Plasma lipids of diabetic versus normoglycemic non-obese diabetic (NOD) mice by positive-mode lipidomics

Non-obese diabetic (NOD) mice develop type 1 diabetes spontaneously when autoimmune attack destroys the insulin-producing beta cells, but only some animals in a cohort become diabetic. At 36 weeks, mice were classed as diabetic (fasting glucose of at least 250 mg/dL) or normoglycemic, and their plasma was profiled by reversed-phase liquid chromatography with positive-mode electrospray time-of-flight mass spectrometry. Insulin deficiency reduces lipoprotein lipase activity and alters hepatic lipid handling, so plasma lipids are expected to shift.

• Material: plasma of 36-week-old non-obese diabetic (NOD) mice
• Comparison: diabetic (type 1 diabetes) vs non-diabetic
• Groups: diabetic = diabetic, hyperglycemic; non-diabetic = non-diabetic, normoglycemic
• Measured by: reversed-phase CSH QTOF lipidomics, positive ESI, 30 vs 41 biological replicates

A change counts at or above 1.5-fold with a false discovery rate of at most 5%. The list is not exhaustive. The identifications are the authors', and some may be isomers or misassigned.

Of 139 compounds compared, 17 were higher and 28 lower in “diabetic” than in “non-diabetic”.

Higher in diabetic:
• TG 50:0	4.1x, 28/30 agree
• TG 48:0	3.4x, 28/30 agree
• TG 52:1	3.3x, 27/30 agree
• TG 52:0	3x, 27/30 agree
• TG 54:6	2.7x, 24/30 agree
• TG 49:2	2.6x, 27/30 agree
• TG 51:1	2.6x, 26/30 agree
• TG 53:4	2.6x, 24/30 agree
• TG 54:2	2.6x, 28/30 agree
• TG 58:8	2.6x, 27/30 agree
• TG 54:1	2.5x, 27/30 agree
• TG 55:4	2.3x, 25/30 agree
• TG 51:2	2.3x, 27/30 agree
• TG 50:2	2.1x, 26/30 agree
• TG 49:1	2x, 27/30 agree
• TG 46:0	1.6x, 27/30 agree
• PC 35:2	1.6x, 26/30 agree

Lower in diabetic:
• LPC 20:1	3.6x, 30/30 agree
• LPC 16:1	3.4x, 30/30 agree
• PC 32:1	3x, 30/30 agree
• PC 34:3	3x, 28/30 agree
• SM 18:1;O2/24:1	2.9x, 30/30 agree
• SM 18:2;O2/23:0	2.5x, 30/30 agree
• LPC 20:3	2.1x, 27/30 agree
• PC 40:7	2.1x, 28/30 agree
• PC 33:1	2x, 29/30 agree
• PC 18:1_16:0	2x, 30/30 agree
• LPC 22:6	2x, 25/30 agree
• LPC 20:4	1.9x, 26/30 agree
• LPC 16:0	1.9x, 29/30 agree
• LPC 18:1	1.9x, 29/30 agree
• LPC 20:5	1.9x, 27/30 agree
• PC 32:2	1.9x, 26/30 agree
• SM 40:1;O2	1.7x, 27/30 agree
• PC 36:6	1.7x, 26/30 agree
• LPC 20:2	1.7x, 26/30 agree
• PC 40:4	1.7x, 27/30 agree
• PC 38:5	1.6x, 28/30 agree
• PC 34:0	1.6x, 28/30 agree
• PC 38:2	1.6x, 30/30 agree
• CE 20:4	1.6x, 22/30 agree
• PC 32:0	1.6x, 25/30 agree
• PC 34:4	1.6x, 26/30 agree
• SM 18:2;O2/24:1	1.5x, 26/30 agree
• LPC 18:0	1.5x, 28/30 agree

Triglycerides dominate the increases, with saturated and low-unsaturation species such as TG 50:0, TG 48:0 and TG 52:1 rising most. Lysophosphatidylcholines fall across many acyl chains, along with several phosphatidylcholines and sphingomyelins. Because diabetic animals are insulin-deficient and often wasting, some of these shifts may reflect altered nutrition and body condition as well as the disease itself.